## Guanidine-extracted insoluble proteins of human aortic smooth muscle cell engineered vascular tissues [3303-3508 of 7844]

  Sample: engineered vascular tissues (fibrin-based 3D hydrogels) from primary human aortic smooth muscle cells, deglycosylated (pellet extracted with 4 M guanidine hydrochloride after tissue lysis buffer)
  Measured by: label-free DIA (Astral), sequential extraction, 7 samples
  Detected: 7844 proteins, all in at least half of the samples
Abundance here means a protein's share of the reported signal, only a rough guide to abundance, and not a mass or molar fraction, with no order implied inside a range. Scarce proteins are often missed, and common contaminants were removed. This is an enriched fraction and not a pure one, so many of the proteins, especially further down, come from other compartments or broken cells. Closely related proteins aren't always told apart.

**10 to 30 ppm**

| symbol | protein | known location |
| --- | --- | --- |
| AAK1 | AP2-associated protein kinase 1 | cell membrane and membrane |
| ABCA1 | Phospholipid-transporting ATPase ABCA1 | cell membrane and endosome |
| ABI2 | Abl interactor 2 | cytoplasm and nucleus |
| ABL1 | Tyrosine-protein kinase ABL1 | cytoplasm and cytoskeleton |
| ACVR1 | Activin receptor type-1 | membrane |
| ADAMTSL1 | ADAMTS-like protein 1 | secreted and extracellular space |
| ADSL | Adenylosuccinate lyase |  |
| AGO1 | Protein argonaute-1 | cytoplasm and p-body |
| AHNAK2 | Protein AHNAK2 | nucleus |
| AKAP12 | A-kinase anchor protein 12 | cytoplasm and cell cortex |
| AKAP13 | A-kinase anchor protein 13 | cytoplasm and cytosol |
| ALG1 | Chitobiosyldiphosphodolichol beta-mannosyltransferase | endoplasmic reticulum |
| ALG8 | Dolichyl pyrophosphate Glc1Man9GlcNAc2 alpha-1,3-glucosyltransferase | endoplasmic reticulum |
| ANKH | Mineralization regulator ANKH | cell membrane |
| ANXA10 | Annexin A10 |  |
| AP3S1 | AP-3 complex subunit sigma-1 | Golgi and cytoplasmic vesicle membrane |
| API5 | Apoptosis inhibitor 5 | nucleus and cytoplasm |
| APOL2 | Apolipoprotein L2 | cytoplasm |
| ARID2 | AT-rich interactive domain-containing protein 2 | nucleus |
| ARL6 | ADP-ribosylation factor-like protein 6 | cell projection and cilium membrane |
| ARMC1 | Armadillo repeat-containing protein 1 | cytoplasm and mitochondrion |
| ATXN10 | Ataxin-10 | cytoplasm and perinuclear region |
| AUH | Methylglutaconyl-CoA hydratase, mitochondrial | mitochondrion |
| B4GALT7 | Beta-1,4-galactosyltransferase 7 | Golgi |
| BNC2 | Zinc finger protein basonuclin-2 | nucleus |
| BPTF | Nucleosome-remodeling factor subunit BPTF | cytoplasm and nucleus |
| BRPF1 | Peregrin | nucleus and chromosome |
| C1QTNF1 | Complement C1q tumor necrosis factor-related protein 1 | secreted |
| C2orf49 | Ashwin | nucleus |
| CAMSAP2 | Calmodulin-regulated spectrin-associated protein 2 | cytoplasm and cytoskeleton |
| CAP2 | Adenylyl cyclase-associated protein 2 | cell membrane |
| CASP1 | Caspase-1 | cytoplasm and cell membrane |
| CASP4 | Caspase-4 | cytoplasm and cytosol |
| CBLL1 | E3 ubiquitin-protein ligase Hakai | nucleus and nucleoplasm |
| CBX6 | Chromobox protein homolog 6 | nucleus and chromosome |
| CCDC6 | Coiled-coil domain-containing protein 6 | cytoplasm and cytoskeleton |
| CDKN2A | Cyclin-dependent kinase inhibitor 2A | cytoplasm and nucleus |
| CNOT2 | CCR4-NOT transcription complex subunit 2 | cytoplasm and nucleus |
| CORO7 | Coronin-7 | Golgi and cytoplasmic vesicle |
| COX20 | Cytochrome c oxidase assembly protein COX20, mitochondrial | mitochondrion |
| CPPED1 | Serine/threonine-protein phosphatase CPPED1 | cytoplasm |
| CPS1 | Carbamoyl-phosphate synthase [ammonia], mitochondrial | mitochondrion and nucleus |
| CROCC | Rootletin | cytoplasm and cytoskeleton |
| CSPG4 | Chondroitin sulfate proteoglycan 4 | cell membrane and apical cell membrane |
| CTNNA1 | Catenin alpha-1 | cytoplasm and cytoskeleton |
| CYP20A1 | Cytochrome P450 20A1 | membrane |
| DDI2 | Protein DDI1 homolog 2 | cytoplasm and cytosol |
| DDX19B | ATP-dependent RNA helicase DDX19B | cytoplasm and nucleus |
| DENND4C | DENN domain-containing protein 4C | cytoplasmic vesicle membrane and cell membrane |
| DHRS7B | Dehydrogenase/reductase SDR family member 7B | endoplasmic reticulum |
| DHX37 | Probable ATP-dependent RNA helicase DHX37 | nucleus and nucleolus |
| DIDO1 | Death-inducer obliterator 1 | cytoplasm and nucleus |
| DPCD | Protein DPCD |  |
| DYNLT1 | Dynein light chain Tctex-type 1 | Golgi and cytoplasm |
| ECE1 | Endothelin-converting enzyme 1 | cell membrane |
| EEF2K | Eukaryotic elongation factor 2 kinase |  |
| EIF2B2 | Translation initiation factor eIF2B subunit beta | cytoplasm and cytosol |
| ELOF1 | Transcription elongation factor 1 homolog | nucleus and chromosome |
| ELOVL5 | Very long chain fatty acid elongase 5 | endoplasmic reticulum and cell projection |
| ELP2 | Elongator complex protein 2 | cytoplasm and nucleus |
| EMG1 | Ribosomal RNA small subunit methyltransferase NEP1 | nucleus and nucleolus |
| ENOSF1 | Mitochondrial enolase superfamily member 1 | mitochondrion |
| ERI1 | 3'-5' exoribonuclease 1 | cytoplasm and nucleus |
| EXTL2 | Exostosin-like 2 | endoplasmic reticulum and secreted |
| FABP1 | Fatty acid-binding protein, liver | cytoplasm |
| FABP5 | Fatty acid-binding protein 5 | cytoplasm and nucleus |
| FAM120B | Constitutive coactivator of peroxisome proliferator-activated receptor gamma | nucleus |
| FBXL18 | F-box/LRR-repeat protein 18 |  |
| FCF1 | rRNA-processing protein FCF1 homolog | nucleus and nucleolus |
| FIG4 | Polyphosphoinositide phosphatase | endosome membrane |
| FKBP5 | Peptidyl-prolyl cis-trans isomerase FKBP5 | cytoplasm and nucleus |
| FNTB | Protein farnesyltransferase subunit beta |  |
| FRMD6 | FERM domain-containing protein 6 | cytoplasm and cell membrane |
| GBP1 | Guanylate-binding protein 1 | cytoplasmic vesicle membrane and Golgi |
| GCLC | Glutamate--cysteine ligase catalytic subunit |  |
| GET4 | Golgi to ER traffic protein 4 homolog | cytoplasm and cytosol |
| GFM2 | Ribosome-releasing factor 2, mitochondrial | mitochondrion |
| GIPC1 | PDZ domain-containing protein GIPC1 | cytoplasm and membrane |
| GLIPR1 | Glioma pathogenesis-related protein 1 | membrane |
| GTF2E2 | Transcription initiation factor IIE subunit beta | nucleus |
| GTPBP6 | Putative GTP-binding protein 6 |  |
| HDGF | Hepatoma-derived growth factor | nucleus and cytoplasm |
| HEBP1 | Heme-binding protein 1 | cytoplasm |
| HINT3 | Adenosine 5'-monophosphoramidase HINT3 | cytoplasm and nucleus |
| HLA-H | Putative HLA class I histocompatibility antigen, alpha chain H | cell membrane |
| HMOX1 | Heme oxygenase 1 | endoplasmic reticulum |
| HSD17B8 | (3R)-3-hydroxyacyl-CoA dehydrogenase | mitochondrion |
| HSPA12A | Heat shock 70 kDa protein 12A | cytoplasm and nucleus |
| HTATSF1 | 17S U2 SnRNP complex component HTATSF1 | nucleus and chromosome |
| IDUA | Alpha-L-iduronidase | lysosome |
| IFI30 | Gamma-interferon-inducible lysosomal thiol reductase | secreted and lysosome |
| INTS13 | Integrator complex subunit 13 | nucleus and cytoplasm |
| IQSEC1 | IQ motif and SEC7 domain-containing protein 1 | cytoplasm and nucleus |
| ITPRIP | Inositol 1,4,5-trisphosphate receptor-interacting protein | cell membrane and nucleus |
| KANK1 | KN motif and ankyrin repeat domain-containing protein 1 | cytoplasm and cell cortex |
| KEAP1 | Kelch-like ECH-associated protein 1 | cytoplasm and nucleus |
| KLHL36 | Kelch-like protein 36 |  |
| LGALS7 | Galectin-7 | cytoplasm and nucleus |
| LPAR1 | Lysophosphatidic acid receptor 1 | cell surface and cell membrane |
| LRSAM1 | E3 ubiquitin-protein ligase LRSAM1 | cytoplasm |
| LSM14B | Protein LSM14 homolog B | cytoplasm and cytoplasmic ribonucleoprotein granule |
| MAN2A1 | Alpha-mannosidase 2 | Golgi |
| MAP1LC3A | Microtubule-associated protein 1 light chain 3 alpha | cytoplasmic vesicle and autophagosome membrane |
| MAP2 | Microtubule-associated protein 2 | cytoplasm and cytoskeleton |
| MAP2K1 | Dual specificity mitogen-activated protein kinase kinase 1 | cytoplasm and cytoskeleton |
| MAP3K2 | Mitogen-activated protein kinase kinase kinase 2 | cytoplasm and nucleus |
| MCEE | Methylmalonyl-CoA epimerase, mitochondrial | mitochondrion |
| MCM4 | DNA replication licensing factor MCM4 | nucleus and chromosome |
| MDC1 | Mediator of DNA damage checkpoint protein 1 | nucleus and chromosome |
| MEAK7 | MTOR-associated protein MEAK7 | membrane and cytoplasm |
| MEST | Mesoderm-specific transcript homolog protein | endoplasmic reticulum |
| MIA3 | Transport and Golgi organization protein 1 homolog | endoplasmic reticulum |
| MICU2 | Calcium uptake protein 2, mitochondrial | mitochondrion |
| MLST8 | Target of rapamycin complex subunit LST8 | lysosome and cytoplasm |
| MRPL28 | Large ribosomal subunit protein bL28m | mitochondrion |
| MRRF | Ribosome-recycling factor, mitochondrial | mitochondrion |
| MTARC2 | Mitochondrial amidoxime reducing component 2 | mitochondrion and peroxisome |
| MTIF3 | Translation initiation factor IF-3, mitochondrial | mitochondrion |
| MVB12A | Multivesicular body subunit 12A | cytoplasm and nucleus |
| NAA35 | N-alpha-acetyltransferase 35, NatC auxiliary subunit | cytoplasm |
| NAB2 | NGFI-A-binding protein 2 | nucleus |
| NASP | Nuclear autoantigenic sperm protein | cytoplasm and nucleus |
| NDUFB1 | NADH dehydrogenase [ubiquinone] 1 beta subcomplex subunit 1 | mitochondrion |
| NELFE | Negative elongation factor E | nucleus and chromosome |
| NFXL1 | NF-X1-type zinc finger protein NFXL1 | membrane |
| NISCH | Nischarin | cell membrane and cytoplasm |
| NQO2 | Ribosyldihydronicotinamide dehydrogenase [quinone] | cytoplasm |
| NR3C1 | Glucocorticoid receptor | cytoplasm and nucleus |
| NRDC | Nardilysin | mitochondrion and cell projection |
| NRM | Nurim | nucleus |
| NUDCD3 | NudC domain-containing protein 3 |  |
| NUDT5 | ADP-sugar pyrophosphatase | nucleus |
| PARP12 | Protein mono-ADP-ribosyltransferase PARP12 | nucleus and Golgi |
| PDHX | Pyruvate dehydrogenase protein X component, mitochondrial | mitochondrion |
| PFDN4 | Prefoldin subunit 4 | nucleus and cytoplasm |
| PGGT1B | Geranylgeranyl transferase type-1 subunit beta |  |
| PIK3R4 | Phosphoinositide 3-kinase regulatory subunit 4 | late endosome and cytoplasmic vesicle |
| PIP5K1C | Phosphatidylinositol 4-phosphate 5-kinase type-1 gamma | cell membrane and endomembrane system |
| PLEKHF1 | Pleckstrin homology domain-containing family F member 1 | nucleus and cytoplasm |
| PLEKHM2 | Pleckstrin homology domain-containing family M member 2 | cytoplasm and lysosome |
| PODN | Podocan | secreted and extracellular space |
| POLB | DNA polymerase beta | nucleus and cytoplasm |
| POLR2K | DNA-directed RNA polymerases I, II, and III subunit RPABC4 | nucleus and nucleolus |
| POLR3F | DNA-directed RNA polymerase III subunit RPC6 | nucleus |
| PON1 | Serum paraoxonase/arylesterase 1 | secreted and extracellular space |
| PPP1R10 | Serine/threonine-protein phosphatase 1 regulatory subunit 10 | nucleus and chromosome |
| PPP1R11 | E3 ubiquitin-protein ligase PPP1R11 |  |
| PPP1R12C | Protein phosphatase 1 regulatory subunit 12C | cytoplasm and cytoskeleton |
| PRKAB1 | 5'-AMP-activated protein kinase subunit beta-1 |  |
| PRKCD | Protein kinase C delta type | cytoplasm and perinuclear region |
| PRRC2C | Protein PRRC2C | cytoplasm and stress granule |
| PSMG3 | Proteasome assembly chaperone 3 |  |
| PTP4A1 | Protein tyrosine phosphatase type IVA 1 | cell membrane and early endosome |
| RAB12 | Ras-related protein Rab-12 | recycling endosome membrane and lysosome |
| RAB22A | Ras-related protein Rab-22A | endosome membrane and cell membrane |
| RAB8A | Ras-related protein Rab-8A | cell membrane and Golgi |
| RAPH1 | Ras-associated and pleckstrin homology domains-containing protein 1 | cell membrane and cell projection |
| RASA2 | Ras GTPase-activating protein 2 | cytoplasm and perinuclear region |
| RBBP5 | Retinoblastoma-binding protein 5 | nucleus |
| RBCK1 | RanBP-type and C3HC4-type zinc finger-containing protein 1 |  |
| RFT1 | Man(5)GlcNAc(2)-PP-dolichol translocation protein RFT1 | endoplasmic reticulum |
| RICTOR | Rapamycin-insensitive companion of mTOR | cell membrane and endoplasmic reticulum |
| RPA3 | Replication protein A 14 kDa subunit | nucleus |
| SARNP | SAP domain-containing ribonucleoprotein | nucleus |
| SETD1B | Histone-lysine N-methyltransferase SETD1B | nucleus and chromosome |
| SHPK | Sedoheptulokinase | cytoplasm |
| SIAE | Sialate O-acetylesterase | lysosome and cytoplasm |
| SMURF2 | E3 ubiquitin-protein ligase SMURF2 | nucleus and cytoplasm |
| SNX5 | Sorting nexin-5 | endosome and early endosome |
| SPECC1 | Cytospin-B | nucleus and membrane |
| SPON2 | Spondin-2 | secreted and extracellular space |
| SPOUT1 | 28S rRNA (uridine-N(3))-methyltransferase | cytoplasm and cytoskeleton |
| SRGAP1 | SLIT-ROBO Rho GTPase-activating protein 1 |  |
| SRXN1 | Sulfiredoxin-1 | cytoplasm |
| STAU2 | Double-stranded RNA-binding protein Staufen homolog 2 | cytoplasm and nucleus |
| STX18 | Syntaxin-18 | endoplasmic reticulum and Golgi |
| SUPT6H | Transcription elongation factor SPT6 | nucleus |
| SUPV3L1 | ATP-dependent RNA helicase SUPV3L1, mitochondrial | nucleus and mitochondrion |
| TASOR | Protein TASOR | nucleus and chromosome |
| TBRG4 | FAST kinase domain-containing protein 4 | mitochondrion |
| TENM4 | Teneurin-4 | cell membrane and cell projection |
| TFAM | Transcription factor A, mitochondrial | mitochondrion |
| THOC7 | THO complex subunit 7 homolog | cytoplasm and nucleus |
| TIMM21 | Mitochondrial import inner membrane translocase subunit Tim21 | mitochondrion |
| TIMMDC1 | Complex I assembly factor TIMMDC1, mitochondrial | mitochondrion |
| TMCC1 | Transmembrane and coiled-coil domains protein 1 | endoplasmic reticulum |
| TRMT1L | tRNA (guanine(27)-N(2))-dimethyltransferase | nucleus and nucleolus |
| TUBGCP4 | Gamma-tubulin complex component 4 | cytoplasm and cytoskeleton |
| UBE4B | Ubiquitin conjugation factor E4 B | cytoplasm and nucleus |
| UBXN4 | UBX domain-containing protein 4 | endoplasmic reticulum and nucleus |
| UCHL3 | Ubiquitin carboxyl-terminal hydrolase isozyme L3 | cytoplasm |
| UPF2 | Regulator of nonsense transcripts 2 | cytoplasm and perinuclear region |
| URB1 | Nucleolar pre-ribosomal-associated protein 1 | nucleus and nucleolus |
| USP16 | Ubiquitin carboxyl-terminal hydrolase 16 | nucleus and cytoplasm |
| VEZF1 | Vascular endothelial zinc finger 1 | nucleus |
| VPS33B | Vacuolar protein sorting-associated protein 33B | late endosome membrane and lysosome |
| VPS39 | Vam6/Vps39-like protein | cytoplasm and lysosome |
| WDR48 | WD repeat-containing protein 48 | nucleus and cytoplasm |
| WDR91 | WD repeat-containing protein 91 | early endosome membrane and late endosome membrane |
| YME1L1 | ATP-dependent zinc metalloprotease YME1L1 | mitochondrion |
| YTHDF2 | YTH domain-containing family protein 2 | cytoplasm and cytosol |
| ZC2HC1A | Zinc finger C2HC domain-containing protein 1A |  |
| ZC3HC1 | Zinc finger C3HC-type protein 1 | nucleus |
| ZNF384 | Zinc finger protein 384 | nucleus |
| ZNRD2 | Protein ZNRD2 | cytoplasm |
| ZW10 | Centromere/kinetochore protein zw10 homolog | cytoplasm and endoplasmic reticulum |